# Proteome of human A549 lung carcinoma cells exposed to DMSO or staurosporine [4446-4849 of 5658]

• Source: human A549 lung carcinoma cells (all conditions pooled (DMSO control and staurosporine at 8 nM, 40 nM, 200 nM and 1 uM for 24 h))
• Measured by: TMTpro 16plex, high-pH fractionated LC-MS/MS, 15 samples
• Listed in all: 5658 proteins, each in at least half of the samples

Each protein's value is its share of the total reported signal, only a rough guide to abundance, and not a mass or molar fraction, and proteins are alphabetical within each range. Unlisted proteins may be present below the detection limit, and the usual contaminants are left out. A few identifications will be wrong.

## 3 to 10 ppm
gene,name
AACS,Acetoacetyl-CoA synthetase
AAGAB,Alpha- and gamma-adaptin-binding protein p34
ABTB3,Ankyrin repeat- and BTB/POZ domain-containing protein 3
ACAD10,Acyl-CoA dehydrogenase family member 10
ACAP2,"Arf-GAP with coiled-coil, ANK repeat and PH domain-containing protein 2"
ACBD6,Acyl-CoA-binding domain-containing protein 6
ACSS1,"Acetyl-coenzyme A synthetase 2-like, mitochondrial"
ACTMAP,Actin maturation protease
ACTR5,Actin-related protein 5
ADSS1,Adenylosuccinate synthetase isozyme 1
ALAS1,"5-aminolevulinate synthase, non-specific, mitochondrial"
ALDOB,Fructose-bisphosphate aldolase B
ANKRD16,Ankyrin repeat domain-containing protein 16
ANKZF1,tRNA endonuclease ANKZF1
APOBEC3C,DNA dC->dU-editing enzyme APOBEC-3C
AREG,Amphiregulin
ARHGEF28,Rho guanine nucleotide exchange factor 28
ARHGEF40,Rho guanine nucleotide exchange factor 40
ARMH3,Armadillo-like helical domain-containing protein 3
ARPP19,cAMP-regulated phosphoprotein 19
ARSB,Arylsulfatase B
ASAP2,"Arf-GAP with SH3 domain, ANK repeat and PH domain-containing protein 2"
ASS1,Argininosuccinate synthase
ATAD3B,ATPase family AAA domain-containing protein 3B
ATP9A,Probable phospholipid-transporting ATPase IIA
ATR,Serine/threonine-protein kinase ATR
AURKA,Aurora kinase A
BAD,Bcl2-associated agonist of cell death
BAG1,BAG family molecular chaperone regulator 1
BBX,HMG box transcription factor BBX
BCKDHB,"2-oxoisovalerate dehydrogenase subunit beta, mitochondrial"
BCR,Breakpoint cluster region protein
BDH2,Dehydrogenase/reductase SDR family member 6
BECN1,Beclin-1
BHMT,Betaine--homocysteine S-methyltransferase 1
BORCS7,BLOC-1-related complex subunit 7
BPNT2,"Golgi-resident adenosine 3',5'-bisphosphate 3'-phosphatase"
BRD3,Bromodomain-containing protein 3
BRD9,Bromodomain-containing protein 9
BSDC1,BSD domain-containing protein 1
C1GALT1,Glycoprotein-N-acetylgalactosamine 3-beta-galactosyltransferase 1
CAMSAP1,Calmodulin-regulated spectrin-associated protein 1
CAPN5,Calpain-5
CBL,E3 ubiquitin-protein ligase CBL
CCDC85C,Coiled-coil domain-containing protein 85C
CCNDBP1,Cyclin-D1-binding protein 1
CD40,Tumor necrosis factor receptor superfamily member 5
CDA,Cytidine deaminase
CDC20,Cell division cycle protein 20 homolog
CDC40,Pre-mRNA-processing factor 17
CDCA3,Cell division cycle-associated protein 3
CDCA8,Borealin
CDK13,Cyclin-dependent kinase 13
CDK7,Cyclin-dependent kinase 7
CDKAL1,Threonylcarbamoyladenosine tRNA methylthiotransferase
CEP250,Centrosome-associated protein CEP250
CEP290,Centrosomal protein of 290 kDa
CHCHD4,Mitochondrial intermembrane space import and assembly protein 40
CHN1,N-chimaerin
CHRAC1,Chromatin accessibility complex protein 1
CHTF18,Chromosome transmission fidelity protein 18 homolog
CIB1,Calcium and integrin-binding protein 1
CLMN,Calmin
CLMP,CXADR-like membrane protein
CLSTN1,Calsyntenin-1
CMC4,Cx9C motif-containing protein 4
CMTM6,CKLF-like MARVEL transmembrane domain-containing protein 6
CNNM3,Metal transporter CNNM3
CNNM4,Metal transporter CNNM4
CNTROB,Centrobin
COL1A2,Collagen alpha-2(I) chain
COMMD5,COMM domain-containing protein 5
COMMD8,COMM domain-containing protein 8
CPNE8,Copine-8
CRYL1,Lambda-crystallin homolog
CSTF2T,Cleavage stimulation factor subunit 2 tau variant
CUTA,Protein CutA
CUTC,Copper homeostasis protein cutC homolog
CXCL5,C-X-C motif chemokine 5
CXXC1,CXXC-type zinc finger protein 1
DALRD3,DALR anticodon-binding domain-containing protein 3
DAXX,Death domain-associated protein 6
DCAF11,DDB1- and CUL4-associated factor 11
DDX49,Probable ATP-dependent RNA helicase DDX49
DECR2,"Peroxisomal 2,4-dienoyl-CoA reductase [(3E)-enoyl-CoA-producing]"
DHX32,Putative pre-mRNA-splicing factor ATP-dependent RNA helicase DHX32
DIAPH3,Protein diaphanous homolog 3
DIPK2A,Divergent protein kinase domain 2A
DNMT3A,DNA (cytosine-5)-methyltransferase 3A
DOCK9,Dedicator of cytokinesis protein 9
DOHH,Deoxyhypusine hydroxylase
DPH6,Diphthine--ammonia ligase
DPP7,Dipeptidyl peptidase 2
DRAP1,Dr1-associated corepressor
DTNB,Dystrobrevin beta
DTWD2,tRNA-uridine aminocarboxypropyltransferase 2
DUSP11,RNA/RNP complex-1-interacting phosphatase
DVL2,Segment polarity protein dishevelled homolog DVL-2
DXO,Decapping and exoribonuclease protein
ECHDC1,Ethylmalonyl-CoA decarboxylase
EHD3,EH domain-containing protein 3
EHMT1,Histone-lysine N-methyltransferase EHMT1
EMC3,ER membrane protein complex subunit 3
EOGT,EGF domain-specific O-linked N-acetylglucosamine transferase
ERCC5,DNA excision repair protein ERCC-5
ERF,ETS domain-containing transcription factor ERF
EXOG,"Nuclease EXOG, mitochondrial"
F2RL1,Proteinase-activated receptor 2
FADS1,Acyl-CoA (8-3)-desaturase
FAIM,Fas apoptotic inhibitory molecule 1
FAM111B,Serine protease FAM111B
FAM120B,Constitutive coactivator of peroxisome proliferator-activated receptor gamma
FKBP7,Peptidyl-prolyl cis-trans isomerase FKBP7
FMNL2,Formin-like protein 2
FNTB,Protein farnesyltransferase subunit beta
FOXK2,Forkhead box protein K2
FOXRED1,FAD-dependent oxidoreductase domain-containing protein 1
GALC,Galactocerebrosidase
GCC1,GRIP and coiled-coil domain-containing protein 1
GEMIN2,Gem-associated protein 2
GLE1,mRNA export factor GLE1
GLIPR1,Glioma pathogenesis-related protein 1
GLT8D1,Glycosyltransferase 8 domain-containing protein 1
GLTP,Glycolipid transfer protein
GMNN,Geminin
GORAB,RAB6-interacting golgin
GPRASP2,G-protein coupled receptor-associated sorting protein 2
GRK2,Beta-adrenergic receptor kinase 1
GTF2H1,General transcription factor IIH subunit 1
H2AX,Histone H2AX
H6PD,GDH/6PGL endoplasmic bifunctional protein
HAUS1,HAUS augmin-like complex subunit 1
HAUS3,HAUS augmin-like complex subunit 3
HAUS4,HAUS augmin-like complex subunit 4
HAUS5,HAUS augmin-like complex subunit 5
HEATR6,HEAT repeat-containing protein 6
HERC5,E3 ISG15--protein ligase HERC5
HID1,Protein HID1
HPS3,BLOC-2 complex member HPS3
IFIT5,Interferon-induced protein with tetratricopeptide repeats 5
IFT22,Intraflagellar transport protein 22 homolog
IFT43,Intraflagellar transport protein 43 homolog
IGFBP2,Insulin-like growth factor-binding protein 2
ING5,Inhibitor of growth protein 5
INIP,SOSS complex subunit C
INTS2,Integrator complex subunit 2
IQSEC1,IQ motif and SEC7 domain-containing protein 1
ISCA1,"Iron-sulfur cluster assembly 1 homolog, mitochondrial"
ISCA2,"Iron-sulfur cluster assembly 2 homolog, mitochondrial"
ITPR2,"Inositol 1,4,5-trisphosphate-gated calcium channel ITPR2"
JCAD,Junctional cadherin 5-associated protein
KIAA0319L,Dyslexia-associated protein KIAA0319-like protein
KIAA1191,Putative monooxygenase p33MONOX
KIF13A,Kinesin-like protein KIF13A
KIF18A,Kinesin-like protein KIF18A
KIF20A,Kinesin-like protein KIF20A
KLHL42,Kelch-like protein 42
LAMTOR4,Ragulator complex protein LAMTOR4
LDLR,Low-density lipoprotein receptor
LDLRAP1,Low density lipoprotein receptor adapter protein 1
LRRC8E,Volume-regulated anion channel subunit LRRC8E
LSM1,U6 snRNA-associated Sm-like protein LSm1
LSM14B,Protein LSM14 homolog B
MALT1,Mucosa-associated lymphoid tissue lymphoma translocation protein 1
MAN1A2,"Mannosyl-oligosaccharide 1,2-alpha-mannosidase IB"
MAN1B1,"Endoplasmic reticulum mannosyl-oligosaccharide 1,2-alpha-mannosidase"
MAP7D2,MAP7 domain-containing protein 2
MAZ,Myc-associated zinc finger protein
MCRIP1,Mapk-regulated corepressor-interacting protein 1
MED13L,Mediator of RNA polymerase II transcription subunit 13-like
MED15,Mediator of RNA polymerase II transcription subunit 15
MED25,Mediator of RNA polymerase II transcription subunit 25
MED29,Mediator of RNA polymerase II transcription subunit 29
MED30,Mediator of RNA polymerase II transcription subunit 30
MED8,Mediator of RNA polymerase II transcription subunit 8
METTL14,N(6)-adenosine-methyltransferase non-catalytic subunit METTL14
METTL2B,tRNA N(3)-cytidine methyltransferase METTL2B
MGAT2,"Alpha-1,6-mannosyl-glycoprotein 2-beta-N-acetylglucosaminyltransferase"
MIEN1,Migration and invasion enhancer 1
MITD1,MIT domain-containing protein 1
MLKL,Mixed lineage kinase domain-like protein
MLLT3,Protein AF-9
MMTAG2,Multiple myeloma tumor-associated protein 2
MRPL17,Large ribosomal subunit protein bL17m
MRPL21,Large ribosomal subunit protein bL21m
MRPS21,Small ribosomal subunit protein bS21m
MTA3,Metastasis-associated protein MTA3
MTFP1,Mitochondrial fission process protein 1
MTMR12,Myotubularin-related protein 12
MTMR2,"Phosphatidylinositol-3,5-bisphosphate 3-phosphatase MTMR2"
MTRR,Methionine synthase reductase
NAA30,N-alpha-acetyltransferase 30
NBEA,Neurobeachin
NBEAL2,Neurobeachin-like protein 2
NCAPD3,Condensin-2 complex subunit D3
NDEL1,Nuclear distribution protein nudE-like 1
NDUFB11,"NADH dehydrogenase [ubiquinone] 1 beta subcomplex subunit 11, mitochondrial"
NECAP1,Adaptin ear-binding coat-associated protein 1
NECTIN3,Nectin-3
NEDD4L,E3 ubiquitin-protein ligase NEDD4-like
NES,Nestin
NKAP/NKAPL,NF-kappa-B-activating protein
NOA1,Nitric oxide-associated protein 1
NR2C2,Nuclear receptor subfamily 2 group C member 2
NRG1,"Pro-neuregulin-1, membrane-bound isoform"
NSD2,Histone-lysine N-methyltransferase NSD2
OFD1,Centriole and centriolar satellite protein OFD1
OGN,Mimecan
ORMDL1/ORMDL2/ORMDL3,ORM1-like protein 1
OSMR,Oncostatin-M-specific receptor subunit beta
OXCT1,"Succinyl-CoA:3-ketoacid coenzyme A transferase 1, mitochondrial"
P3H4,Endoplasmic reticulum protein SC65
PALD1,Paladin
PANK2,"Pantothenate kinase 2, mitochondrial"
PARP14,Protein mono-ADP-ribosyltransferase PARP14
PATJ,InaD-like protein
PCGF2,Polycomb group RING finger protein 2
PCID2,PCI domain-containing protein 2
PCIF1,mRNA (2'-O-methyladenosine-N(6)-)-methyltransferase
PCYT2,Ethanolamine-phosphate cytidylyltransferase
PDCD2,Programmed cell death protein 2
PDPK1,3-phosphoinositide-dependent protein kinase 1
PECR,Peroxisomal trans-2-enoyl-CoA reductase
PHC3,Polyhomeotic-like protein 3
PHF10,PHD finger protein 10
PHF23,PHD finger protein 23
PHKA2,"Phosphorylase b kinase regulatory subunit alpha, liver isoform"
PHRF1,PHD and RING finger domain-containing protein 1
PIBF1,Progesterone-induced-blocking factor 1
PIMREG,Protein PIMREG
PIP4K2A,Phosphatidylinositol 5-phosphate 4-kinase type-2 alpha
PLCB4,"1-phosphatidylinositol 4,5-bisphosphate phosphodiesterase beta-4"
PLEKHA5,Pleckstrin homology domain-containing family A member 5
PLEKHA6,Pleckstrin homology domain-containing family A member 6
PLEKHA7,Pleckstrin homology domain-containing family A member 7
POLA2,DNA polymerase alpha subunit B
POLR2M,DNA-directed RNA polymerase II subunit GRINL1A
POLR3C,DNA-directed RNA polymerase III subunit RPC3
POU2F1/POU2F3,"POU domain, class 2, transcription factor 1"
PPM1H,Protein phosphatase 1H
PPOX,Protoporphyrinogen oxidase
PPP1R2,Protein phosphatase inhibitor 2
PPP2R1B,Serine/threonine-protein phosphatase 2A 65 kDa regulatory subunit A beta isoform
PRPF39,Pre-mRNA-processing factor 39
PRTFDC1,Phosphoribosyltransferase domain-containing protein 1
PRUNE1,Exopolyphosphatase PRUNE1
PRXL2B,Prostamide/prostaglandin F synthase
PSMB9,Proteasome subunit beta type-9
PTBP2,Polypyrimidine tract-binding protein 2
PTPN9,Tyrosine-protein phosphatase non-receptor type 9
QTRT1,Queuine tRNA-ribosyltransferase catalytic subunit 1
R3HDM1,R3H domain-containing protein 1
R3HDM2,R3H domain-containing protein 2
RALGPS2,Ras-specific guanine nucleotide-releasing factor RalGPS2
RASSF2,Ras association domain-containing protein 2
RBFA,"Putative ribosome-binding factor A, mitochondrial"
RBL1,Retinoblastoma-like protein 1
RBM15B,Putative RNA-binding protein 15B
RBM7,RNA-binding protein 7
RBSN,Rabenosyn-5
REEP3,Receptor expression-enhancing protein 3
RHOQ,Rho-related GTP-binding protein RhoQ
RIOK1,Serine/threonine-protein kinase RIO1
RMC1,Regulator of MON1-CCZ1 complex
RMND5A,E3 ubiquitin-protein transferase RMND5A
RNF10,E3 ubiquitin-protein ligase RNF10
RNF126,E3 ubiquitin-protein ligase RNF126
RNF34,E3 ubiquitin-protein ligase RNF34
RNPC3,RNA-binding region-containing protein 3
RPAP1,RNA polymerase II-associated protein 1
RPGR,X-linked retinitis pigmentosa GTPase regulator
RPS15,Small ribosomal subunit protein uS19
RPS19BP1,Active regulator of SIRT1
RSRC1,Serine/Arginine-related protein 53
RSRC2,Arginine/serine-rich coiled-coil protein 2
RTKN,Rhotekin
S1PR3,Sphingosine 1-phosphate receptor 3
SAC3D1,SAC3 domain-containing protein 1
SAMD4B,Protein Smaug homolog 2
SAP30L,Histone deacetylase complex subunit SAP30L
SASS6,Spindle assembly abnormal protein 6 homolog
SCD,Stearoyl-CoA desaturase
SCYL1,N-terminal kinase-like protein
SDAD1,Protein SDA1 homolog
SDCCAG8,Serologically defined colon cancer antigen 8
SELENOI,Ethanolaminephosphotransferase 1
SERF2,Small EDRK-rich factor 2
SETMAR,Histone-lysine N-methyltransferase SETMAR
SETX,Probable helicase senataxin
SGF29,SAGA-associated factor 29
SH3D19,SH3 domain-containing protein 19
SHANK2,SH3 and multiple ankyrin repeat domains protein 2
SHPK,Sedoheptulokinase
SIPA1,Signal-induced proliferation-associated protein 1
SIRT5,"NAD-dependent protein deacylase sirtuin-5, mitochondrial"
SLBP,Histone RNA hairpin-binding protein
SLC12A9,Solute carrier family 12 member 9
SLC16A2,Monocarboxylate transporter 8
SLC1A4,Neutral amino acid transporter A
SLMAP,Sarcolemmal membrane-associated protein
SLX9,Ribosome biogenesis protein SLX9 homolog
SMARCD3,SWI/SNF-related matrix-associated actin-dependent regulator of chromatin subfamily D member 3
SMCR8,Guanine nucleotide exchange protein SMCR8
SNAPIN,SNARE-associated protein Snapin
SNF8,Vacuolar-sorting protein SNF8
SNUPN,Snurportin-1
SNX8,Sorting nexin-8
SOWAHC,Ankyrin repeat domain-containing protein SOWAHC
SP100,Nuclear autoantigen Sp-100
SPNS1,Protein spinster homolog 1
SPTY2D1,Protein SPT2 homolog
SQLE,Squalene monooxygenase
SRR,Serine racemase
SSNA1,Microtubule nucleation factor SSNA1
STEAP2,Metalloreductase STEAP2
STK11IP,Serine/threonine-protein kinase 11-interacting protein
STK3,Serine/threonine-protein kinase 3
SUGP1,SURP and G-patch domain-containing protein 1
SULT1A4/SULT1A3,Sulfotransferase 1A4
SYF2,Pre-mRNA-splicing factor SYF2
SYNPO2,Synaptopodin-2
TAB2,TGF-beta-activated kinase 1 and MAP3K7-binding protein 2
TAF1,Transcription initiation factor TFIID subunit 1
TAF6,Transcription initiation factor TFIID subunit 6
TAFAZZIN,Tafazzin
TAOK2,Serine/threonine-protein kinase TAO2
TAP1,Antigen peptide transporter 1
TAPBP,Tapasin
TAPT1,Transmembrane anterior posterior transformation protein 1 homolog
TBC1D20,TBC1 domain family member 20
TBC1D23,TBC1 domain family member 23
TBCEL,Tubulin-specific chaperone cofactor E-like protein
TBCK,TBC domain-containing protein kinase-like protein
TBL1X/TBL1Y,F-box-like/WD repeat-containing protein TBL1X
TCF12,Transcription factor 12
TCP11L1,T-complex protein 11-like protein 1
TDP2,Tyrosyl-DNA phosphodiesterase 2
TDRD7,Tudor domain-containing protein 7
TFIP11,Tuftelin-interacting protein 11
THAP4,Peroxynitrite isomerase THAP4
THBD,Thrombomodulin
THNSL1,Threonine synthase-like 1
TIMP2,Metalloproteinase inhibitor 2
TJAP1,Tight junction-associated protein 1
TMEM237,Transmembrane protein 237
TMEM41A,Transmembrane protein 41A
TMUB2,Transmembrane and ubiquitin-like domain-containing protein 2
TNC,Tenascin
TNRC6A,Trinucleotide repeat-containing gene 6A protein
TOP3B,DNA topoisomerase 3-beta-1
TOPBP1,DNA topoisomerase 2-binding protein 1
TP53BP2,Apoptosis-stimulating of p53 protein 2
TPRG1L,Tumor protein p63-regulated gene 1-like protein
TRAF1,TNF receptor-associated factor 1
TRAPPC13,Trafficking protein particle complex subunit 13
TRAPPC4,Trafficking protein particle complex subunit 4
TRIM32,E3 ubiquitin-protein ligase TRIM32
TRIM38,E3 ubiquitin-protein ligase TRIM38
TRIM4,E3 ubiquitin-protein ligase TRIM4
TRIML2,Probable E3 ubiquitin-protein ligase TRIML2
TSC22D4,TSC22 domain family protein 4
TSPAN31/TSPAN13,Tetraspanin-31
TTC13,Tetratricopeptide repeat protein 13
TTC19,"Tetratricopeptide repeat protein 19, mitochondrial"
TTC33,Tetratricopeptide repeat protein 33
TYW5,tRNA wybutosine-synthesizing protein 5
UAP1L1,UDP-N-acetylhexosamine pyrophosphorylase-like protein 1
UBE2C,Ubiquitin-conjugating enzyme E2 C
UBE2E1,Ubiquitin-conjugating enzyme E2 E1
UCKL1,Uridine-cytidine kinase-like 1
UNC119,Protein unc-119 homolog A
URGCP,Up-regulator of cell proliferation
USF2,Upstream stimulatory factor 2
USP13,Ubiquitin carboxyl-terminal hydrolase 13
USP28,Ubiquitin carboxyl-terminal hydrolase 28
USP32,Ubiquitin carboxyl-terminal hydrolase 32
USP48,Ubiquitin carboxyl-terminal hydrolase 48
UXS1,UDP-glucuronic acid decarboxylase 1
VANGL1,Vang-like protein 1
VAV2,Guanine nucleotide exchange factor VAV2
VEZT,Vezatin
VPS13A,Intermembrane lipid transfer protein VPS13A
VPS26B,Vacuolar protein sorting-associated protein 26B
WASF1,Actin-binding protein WASF1
WBP4,WW domain-binding protein 4
WDCP,WD repeat and coiled-coil-containing protein
WDR81,WD repeat-containing protein 81
WNK2,Serine/threonine-protein kinase WNK2
WRN,Bifunctional 3'-5' exonuclease/ATP-dependent helicase WRN
WWC1,Protein KIBRA
XPNPEP3,Xaa-Pro aminopeptidase 3
YIPF6,Protein YIPF6
ZBTB11,Zinc finger and BTB domain-containing protein 11
ZFAND1,AN1-type zinc finger protein 1
ZGPAT,Zinc finger CCCH-type with G patch domain-containing protein
ZNF281,Zinc finger protein 281
ZNF451,E3 SUMO-protein ligase ZNF451
ZNF512B,Zinc finger protein 512B
ZNF521,Zinc finger protein 521
ZNF579,Zinc finger protein 579
ZNF609,Zinc finger protein 609
ZNF668,Zinc finger protein 668
ZNHIT3,Zinc finger HIT domain-containing protein 3
ZNHIT6,Box C/D snoRNA protein 1